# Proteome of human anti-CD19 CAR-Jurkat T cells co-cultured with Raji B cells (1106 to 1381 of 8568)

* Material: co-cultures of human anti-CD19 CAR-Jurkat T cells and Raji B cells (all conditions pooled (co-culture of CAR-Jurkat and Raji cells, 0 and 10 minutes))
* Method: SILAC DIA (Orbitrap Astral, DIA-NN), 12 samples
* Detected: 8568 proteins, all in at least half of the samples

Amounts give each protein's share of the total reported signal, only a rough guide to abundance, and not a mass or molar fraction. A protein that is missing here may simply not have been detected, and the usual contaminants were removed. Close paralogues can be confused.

| gene | description | amount (%) |
| --- | --- | --- |
| PSMD1 | 26S proteasome non-ATPase regulatory subunit 1 | 0.017 |
| SYNE2 | Nesprin-2 | 0.017 |
| POP1 | Ribonucleases P/MRP protein subunit POP1 | 0.017 |
| NSF | Vesicle-fusing ATPase | 0.017 |
| ADNP | Activity-dependent neuroprotector homeobox protein | 0.017 |
| MAP3K4 | Mitogen-activated protein kinase kinase kinase 4 | 0.017 |
| SLC38A10 | Solute carrier family 38 member 10 | 0.017 |
| NSFL1C | NSFL1 cofactor p47 | 0.017 |
| PRDX4 | Peroxiredoxin-4 | 0.017 |
| TOMM34 | Mitochondrial import receptor subunit TOM34 | 0.017 |
| STAT6 | Signal transducer and activator of transcription 6 | 0.017 |
| ADSS2 | Adenylosuccinate synthetase isozyme 2 | 0.017 |
| DNAJB1 | DnaJ homolog subfamily B member 1 | 0.017 |
| OSTF1 | Osteoclast-stimulating factor 1 | 0.017 |
| PPP1CC | Serine/threonine-protein phosphatase PP1-gamma catalytic subunit | 0.017 |
| NCOA5 | Nuclear receptor coactivator 5 | 0.017 |
| UBQLN1 | Ubiquilin-1 | 0.017 |
| PSAP | Prosaposin | 0.017 |
| QARS1 | Glutamine--tRNA ligase | 0.017 |
| PDLIM1 | PDZ and LIM domain protein 1 | 0.017 |
| MEPCE | 7SK snRNA methylphosphate capping enzyme | 0.017 |
| SLC25A11 | Mitochondrial 2-oxoglutarate/malate carrier protein | 0.017 |
| DYNLRB1 | Dynein light chain roadblock-type 1 | 0.017 |
| MSH6 | DNA mismatch repair protein Msh6 | 0.017 |
| HK1 | Hexokinase-1 | 0.017 |
| KIF11 | Kinesin-like protein KIF11 | 0.017 |
| TCERG1 | Transcription elongation regulator 1 | 0.017 |
| PSMD6 | 26S proteasome non-ATPase regulatory subunit 6 | 0.017 |
| SOD2 | Superoxide dismutase [Mn], mitochondrial | 0.017 |
| SEPTIN1 | Septin-1 | 0.017 |
| COMMD2 | COMM domain-containing protein 2 | 0.017 |
| ALOX5AP | Arachidonate 5-lipoxygenase-activating protein | 0.017 |
| ILKAP | Integrin-linked kinase-associated serine/threonine phosphatase 2C | 0.017 |
| POLR2D | DNA-directed RNA polymerase II subunit RPB4 | 0.017 |
| MYBBP1A | Myb-binding protein 1A | 0.017 |
| FXR1 | RNA-binding protein FXR1 | 0.017 |
| DCK | Deoxycytidine kinase | 0.017 |
| SUGT1 | Protein SGT1 homolog | 0.017 |
| NIPSNAP1 | Protein NipSnap homolog 1 | 0.016 |
| ACADVL | Very long-chain specific acyl-CoA dehydrogenase, mitochondrial | 0.016 |
| FIBP | Acidic fibroblast growth factor intracellular-binding protein | 0.016 |
| CARS1 | Cysteine--tRNA ligase, cytoplasmic | 0.016 |
| AQR | RNA helicase aquarius | 0.016 |
| COMTD1 | Catechol O-methyltransferase domain-containing protein 1 | 0.016 |
| FNBP4 | Formin-binding protein 4 | 0.016 |
| UGP2 | UTP--glucose-1-phosphate uridylyltransferase | 0.016 |
| TIGAR | Fructose-2,6-bisphosphatase TIGAR | 0.016 |
| DYNC1I2 | Cytoplasmic dynein 1 intermediate chain 2 | 0.016 |
| ADAR | Double-stranded RNA-specific adenosine deaminase | 0.016 |
| PSMD9 | 26S proteasome non-ATPase regulatory subunit 9 | 0.016 |
| BCAP31 | B-cell receptor-associated protein 31 | 0.016 |
| COX6B1 | Cytochrome c oxidase subunit 6B1 | 0.016 |
| ZRANB2 | Zinc finger Ran-binding domain-containing protein 2 | 0.016 |
| OAT | Ornithine aminotransferase, mitochondrial | 0.016 |
| ELAC2 | Zinc phosphodiesterase ELAC protein 2 | 0.016 |
| GLS | Glutaminase kidney isoform, mitochondrial | 0.016 |
| CBX5 | Chromobox protein homolog 5 | 0.016 |
| ARCN1 | Coatomer subunit delta | 0.016 |
| FNBP1 | Formin-binding protein 1 | 0.016 |
| APEH | Acylamino-acid-releasing enzyme | 0.016 |
| MTREX | Exosome RNA helicase MTR4 | 0.016 |
| TRIP12 | E3 ubiquitin-protein ligase TRIP12 | 0.016 |
| ATXN10 | Ataxin-10 | 0.016 |
| CHD4 | Chromodomain-helicase-DNA-binding protein 4 | 0.016 |
| PSMB5 | Proteasome subunit beta type-5 | 0.016 |
| CTSC | Dipeptidyl peptidase 1 | 0.016 |
| DNM2 | Dynamin-2 | 0.016 |
| NUCKS1 | Nuclear ubiquitous casein and cyclin-dependent kinase substrate 1 | 0.016 |
| UBE2K | Ubiquitin-conjugating enzyme E2 K | 0.016 |
| ROCK2 | Rho-associated protein kinase 2 | 0.016 |
| SF3B6 | Splicing factor 3B subunit 6 | 0.016 |
| TAPBP | Tapasin | 0.016 |
| OGA | Protein O-GlcNAcase | 0.016 |
| NAPG | Gamma-soluble NSF attachment protein | 0.016 |
| TLE3 | Transducin-like enhancer protein 3 | 0.016 |
| PQBP1 | Polyglutamine-binding protein 1 | 0.016 |
| ATP5MJ | ATP synthase F(0) complex subunit j, mitochondrial | 0.016 |
| NDUFA5 | NADH dehydrogenase [ubiquinone] 1 alpha subcomplex subunit 5 | 0.016 |
| MAPK1 | Mitogen-activated protein kinase 1 | 0.016 |
| UROD | Uroporphyrinogen decarboxylase | 0.016 |
| AP2B1 | AP-2 complex subunit beta | 0.016 |
| RAB8A | Ras-related protein Rab-8A | 0.016 |
| FKBP3 | Peptidyl-prolyl cis-trans isomerase FKBP3 | 0.016 |
| QRICH1 | Transcriptional regulator QRICH1 | 0.016 |
| PIK3C3 | Phosphatidylinositol 3-kinase catalytic subunit type 3 | 0.016 |
| MTHFD1L | Monofunctional C1-tetrahydrofolate synthase, mitochondrial | 0.016 |
| PSMD12 | 26S proteasome non-ATPase regulatory subunit 12 | 0.016 |
| EIF4G2 | Eukaryotic translation initiation factor 4 gamma 2 | 0.016 |
| GFPT1 | Glutamine--fructose-6-phosphate aminotransferase [isomerizing] 1 | 0.016 |
| EIF3M | Eukaryotic translation initiation factor 3 subunit M | 0.016 |
| PUM1 | Pumilio homolog 1 | 0.016 |
| PPP1CB | Serine/threonine-protein phosphatase PP1-beta catalytic subunit | 0.016 |
| FCRLA | Fc receptor-like A | 0.016 |
| CKAP5 | Cytoskeleton-associated protein 5 | 0.016 |
| ATP8A1 | Phospholipid-transporting ATPase IA | 0.016 |
| PPID | Peptidyl-prolyl cis-trans isomerase D | 0.016 |
| FUBP3 | Far upstream element-binding protein 3 | 0.016 |
| TTLL12 | Tubulin--tyrosine ligase-like protein 12 | 0.016 |
| ZFR | Zinc finger RNA-binding protein | 0.016 |
| CD3E | T-cell surface glycoprotein CD3 epsilon chain | 0.016 |
| TMED9 | Transmembrane emp24 domain-containing protein 9 | 0.016 |
| PEX6 | Peroxisomal ATPase PEX6 | 0.016 |
| DDX27 | Probable ATP-dependent RNA helicase DDX27 | 0.016 |
| EBNA1BP2 | Probable rRNA-processing protein EBP2 | 0.016 |
| NDUFC2 | NADH dehydrogenase [ubiquinone] 1 subunit C2 | 0.016 |
| CSNK2A1 | Casein kinase II subunit alpha | 0.016 |
| MAT2B | Methionine adenosyltransferase 2 subunit beta | 0.016 |
| RAB14 | Ras-related protein Rab-14 | 0.016 |
| CHCHD2 | Coiled-coil-helix-coiled-coil-helix domain-containing protein 2 | 0.016 |
| IPO7 | Importin-7 | 0.016 |
| NSUN2 | RNA cytosine C(5)-methyltransferase NSUN2 | 0.016 |
| MTDH | Protein LYRIC | 0.016 |
| MAGI2 | Membrane-associated guanylate kinase, WW and PDZ domain-containing protein 2 | 0.016 |
| IDH3G | Isocitrate dehydrogenase [NAD] subunit gamma, mitochondrial | 0.016 |
| CALU | Calumenin | 0.016 |
| FADS2 | Acyl-CoA 6-desaturase | 0.016 |
| IMPA1 | Inositol monophosphatase 1 | 0.016 |
| NIPSNAP2 | Protein NipSnap homolog 2 | 0.016 |
| RAP1GDS1 | Rap1 GTPase-GDP dissociation stimulator 1 | 0.016 |
| TOMM40 | Mitochondrial import receptor subunit TOM40 homolog | 0.016 |
| TXNDC12 | Thioredoxin domain-containing protein 12 | 0.016 |
| DECR1 | 2,4-dienoyl-CoA reductase [(3E)-enoyl-CoA-producing], mitochondrial | 0.016 |
| COPB1 | Coatomer subunit beta | 0.015 |
| RANGAP1 | Ran GTPase-activating protein 1 | 0.015 |
| SERPINB9 | Serpin B9 | 0.015 |
| AIMP1 | Aminoacyl tRNA synthase complex-interacting multifunctional protein 1 | 0.015 |
| RFTN1 | Raftlin | 0.015 |
| RFT1 | Man(5)GlcNAc(2)-PP-dolichol translocation protein RFT1 | 0.015 |
| CTDP1 | RNA polymerase II subunit A C-terminal domain phosphatase | 0.015 |
| VPS26A | Vacuolar protein sorting-associated protein 26A | 0.015 |
| PYCR1 | Pyrroline-5-carboxylate reductase 1, mitochondrial | 0.015 |
| DTYMK | Thymidylate kinase | 0.015 |
| HSD17B4 | Peroxisomal multifunctional enzyme type 2 | 0.015 |
| ERP44 | Endoplasmic reticulum resident protein 44 | 0.015 |
| CPSF6 | Cleavage and polyadenylation specificity factor subunit 6 | 0.015 |
| STT3A | Dolichyl-diphosphooligosaccharide--protein glycosyltransferase subunit STT3A | 0.015 |
| N4BP1 | NEDD4-binding protein 1 | 0.015 |
| TWF2 | Twinfilin-2 | 0.015 |
| SMARCA5 | SWI/SNF-related matrix-associated actin-dependent regulator of chromatin subfamily A member 5 | 0.015 |
| PLCG1 | 1-phosphatidylinositol 4,5-bisphosphate phosphodiesterase gamma-1 | 0.015 |
| CD40 | Tumor necrosis factor receptor superfamily member 5 | 0.015 |
| NSDHL | Sterol-4-alpha-carboxylate 3-dehydrogenase, decarboxylating | 0.015 |
| UBAP2 | Ubiquitin-associated protein 2 | 0.015 |
| SMC4 | Structural maintenance of chromosomes protein 4 | 0.015 |
| UBR4 | E3 ubiquitin-protein ligase UBR4 | 0.015 |
| SLFN11 | Schlafen family member 11 | 0.015 |
| DNPEP | Aspartyl aminopeptidase | 0.015 |
| EIF2B1 | Translation initiation factor eIF2B subunit alpha | 0.015 |
| RAD51B | DNA repair protein RAD51 homolog 2 | 0.015 |
| RB1 | Retinoblastoma-associated protein | 0.015 |
| RRM1 | Ribonucleoside-diphosphate reductase large subunit | 0.015 |
| ARPC5L | Actin-related protein 2/3 complex subunit 5-like protein | 0.015 |
| GCC1 | GRIP and coiled-coil domain-containing protein 1 | 0.015 |
| ANXA11 | Annexin A11 | 0.015 |
| OBI1 | ORC ubiquitin ligase 1 | 0.015 |
| RAB2A | Ras-related protein Rab-2A | 0.015 |
| COPS6 | COP9 signalosome complex subunit 6 | 0.015 |
| WDR77 | Methylosome protein WDR77 | 0.015 |
| H1-10 | Histone H1.10 | 0.015 |
| CPSF7 | Cleavage and polyadenylation specificity factor subunit 7 | 0.015 |
| MTERF4 | Transcription termination factor 4, mitochondrial | 0.015 |
| EXOSC2 | Exosome complex component RRP4 | 0.015 |
| MIX23 | Protein MIX23 | 0.015 |
| MLEC | Malectin | 0.015 |
| IDE | Insulin-degrading enzyme | 0.015 |
| RAB1B | Ras-related protein Rab-1B | 0.015 |
| PPIH | Peptidyl-prolyl cis-trans isomerase H | 0.015 |
| SMU1 | WD40 repeat-containing protein SMU1 | 0.015 |
| TIPRL | TIP41-like protein | 0.015 |
| RNASEH2B | Ribonuclease H2 subunit B | 0.015 |
| DIDO1 | Death-inducer obliterator 1 | 0.015 |
| OGDH | 2-oxoglutarate dehydrogenase complex component E1 | 0.015 |
| SYK | Tyrosine-protein kinase SYK | 0.015 |
| AP2S1 | AP-2 complex subunit sigma | 0.015 |
| GNG5 | Guanine nucleotide-binding protein G(I)/G(S)/G(O) subunit gamma-5 | 0.015 |
| SGTA | Small glutamine-rich tetratricopeptide repeat-containing protein alpha | 0.015 |
| CRLF3 | Cytokine receptor-like factor 3 | 0.015 |
| TPP2 | Tripeptidyl-peptidase 2 | 0.015 |
| UBTF | Nucleolar transcription factor 1 | 0.015 |
| HTATSF1 | 17S U2 SnRNP complex component HTATSF1 | 0.015 |
| AGO1 | Protein argonaute-1 | 0.015 |
| PDCD4 | Programmed cell death protein 4 | 0.015 |
| BYSL | Bystin | 0.015 |
| RNASEH2C | Ribonuclease H2 subunit C | 0.015 |
| RAB11FIP1 | Rab11 family-interacting protein 1 | 0.015 |
| LSM3 | U6 snRNA-associated Sm-like protein LSm3 | 0.015 |
| ENOPH1 | Enolase-phosphatase E1 | 0.015 |
| RFC5 | Replication factor C subunit 5 | 0.015 |
| AAMP | Angio-associated migratory cell protein | 0.015 |
| NDUFS1 | NADH-ubiquinone oxidoreductase 75 kDa subunit, mitochondrial | 0.015 |
| CHORDC1 | Cysteine and histidine-rich domain-containing protein 1 | 0.015 |
| NIT2 | Omega-amidase NIT2 | 0.015 |
| NOC3L | Nucleolar complex protein 3 homolog | 0.015 |
| SAE1 | SUMO-activating enzyme subunit 1 | 0.015 |
| XPNPEP1 | Xaa-Pro aminopeptidase 1 | 0.015 |
| RFC2 | Replication factor C subunit 2 | 0.015 |
| NCAPH2 | Condensin-2 complex subunit H2 | 0.015 |
| ISOC1 | Isochorismatase domain-containing protein 1 | 0.015 |
| RNPEP | Aminopeptidase B | 0.015 |
| TXN2 | Thioredoxin, mitochondrial | 0.015 |
| RPIA | Ribose-5-phosphate isomerase | 0.015 |
| DCTN2 | Dynactin subunit 2 | 0.015 |
| VTA1 | Vacuolar protein sorting-associated protein VTA1 homolog | 0.015 |
| DNMT1 | DNA (cytosine-5)-methyltransferase 1 | 0.015 |
| EIF1AX | Eukaryotic translation initiation factor 1A, X-chromosomal | 0.015 |
| DNAH8 | Dynein axonemal heavy chain 8 | 0.014 |
| FRG1 | Protein FRG1 | 0.014 |
| ATOX1 | Copper transport protein ATOX1 | 0.014 |
| GFUS | GDP-L-fucose synthase | 0.014 |
| TBCB | Tubulin-folding cofactor B | 0.014 |
| NDUFA2 | NADH dehydrogenase [ubiquinone] 1 alpha subcomplex subunit 2 | 0.014 |
| TPP1 | Tripeptidyl-peptidase 1 | 0.014 |
| VAV1 | Proto-oncogene vav | 0.014 |
| NUDCD2 | NudC domain-containing protein 2 | 0.014 |
| OGT | UDP-N-acetylglucosamine--peptide N-acetylglucosaminyltransferase 110 kDa subunit | 0.014 |
| GRK2 | Beta-adrenergic receptor kinase 1 | 0.014 |
| RNF126 | E3 ubiquitin-protein ligase RNF126 | 0.014 |
| UCHL5 | Ubiquitin carboxyl-terminal hydrolase isozyme L5 | 0.014 |
| PIGA | Phosphatidylinositol N-acetylglucosaminyltransferase subunit A | 0.014 |
| ALDH9A1 | 4-trimethylaminobutyraldehyde dehydrogenase | 0.014 |
| MAP1LC3B2/MAP1LC3B | Microtubule-associated protein 1 light chain 3 beta 2 | 0.014 |
| PLPBP | Pyridoxal phosphate homeostasis protein | 0.014 |
| STT3B | Dolichyl-diphosphooligosaccharide--protein glycosyltransferase subunit STT3B | 0.014 |
| CAT | Catalase | 0.014 |
| AGTPBP1 | Cytosolic carboxypeptidase 1 | 0.014 |
| HDLBP | Vigilin | 0.014 |
| NTPCR | Cancer-related nucleoside-triphosphatase | 0.014 |
| USP39 | Ubiquitin carboxyl-terminal hydrolase 39 | 0.014 |
| EIF2A | Eukaryotic translation initiation factor 2A | 0.014 |
| TPD52 | Tumor protein D52 | 0.014 |
| PNPT1 | Polyribonucleotide nucleotidyltransferase 1, mitochondrial | 0.014 |
| KNOP1 | Lysine-rich nucleolar protein 1 | 0.014 |
| TEFM | Transcription elongation factor, mitochondrial | 0.014 |
| MAGED2 | Melanoma-associated antigen D2 | 0.014 |
| SYPL1 | Synaptophysin-like protein 1 | 0.014 |
| IGF2BP3 | Insulin-like growth factor 2 mRNA-binding protein 3 | 0.014 |
| TRIM27 | Zinc finger protein RFP | 0.014 |
| NDUFA4 | Cytochrome c oxidase subunit NDUFA4 | 0.014 |
| SDHB | Succinate dehydrogenase [ubiquinone] iron-sulfur subunit, mitochondrial | 0.014 |
| DPM1 | Dolichol-phosphate mannosyltransferase subunit 1 | 0.014 |
| OXCT1 | Succinyl-CoA:3-ketoacid coenzyme A transferase 1, mitochondrial | 0.014 |
| TUBG1 | Tubulin gamma-1 chain | 0.014 |
| TMTC3 | Protein O-mannosyl-transferase TMTC3 | 0.014 |
| LRBA | Lipopolysaccharide-responsive and beige-like anchor protein | 0.014 |
| ANKFY1 | Rabankyrin-5 | 0.014 |
| USP7 | Ubiquitin carboxyl-terminal hydrolase 7 | 0.014 |
| CDC6 | Cell division control protein 6 homolog | 0.014 |
| MYO5C | Unconventional myosin-Vc | 0.014 |
| FDXR | NADPH:adrenodoxin oxidoreductase, mitochondrial | 0.014 |
| TBC1D1 | TBC1 domain family member 1 | 0.014 |
| MRPS17 | Small ribosomal subunit protein uS17m | 0.014 |
| SMARCC1 | SWI/SNF complex subunit SMARCC1 | 0.014 |
| TCOF1 | Treacle protein | 0.014 |
| INO80E | INO80 complex subunit E | 0.014 |
| NMT1 | Glycylpeptide N-tetradecanoyltransferase 1 | 0.014 |
| ITGA4 | Integrin alpha-4 | 0.014 |
| PDS5B | Sister chromatid cohesion protein PDS5 homolog B | 0.014 |
| ACTN1 | Alpha-actinin-1 | 0.014 |
| DAP3 | Small ribosomal subunit protein mS29 | 0.014 |
| LETM1 | Mitochondrial proton/calcium exchanger protein | 0.014 |
| PCNP | PEST proteolytic signal-containing nuclear protein | 0.014 |
| TSC1 | Hamartin | 0.014 |
| PSMD4 | 26S proteasome non-ATPase regulatory subunit 4 | 0.014 |
| RAB35 | Ras-related protein Rab-35 | 0.014 |
| NUP210 | Nuclear pore membrane glycoprotein 210 | 0.014 |
| MRPL49 | Large ribosomal subunit protein mL49 | 0.014 |
| CRACR2A | EF-hand calcium-binding domain-containing protein 4B | 0.014 |
| STX12 | Syntaxin-12 | 0.014 |
| UTP3 | Something about silencing protein 10 | 0.014 |
| RFC4 | Replication factor C subunit 4 | 0.014 |
| CCAR1 | Cell division cycle and apoptosis regulator protein 1 | 0.014 |
| NDRG3 | Protein NDRG3 | 0.014 |
| RAB3GAP1 | Rab3 GTPase-activating protein catalytic subunit | 0.014 |
| DFFA | DNA fragmentation factor subunit alpha | 0.014 |
| DHFR | Dihydrofolate reductase | 0.014 |
| STX7 | Syntaxin-7 | 0.014 |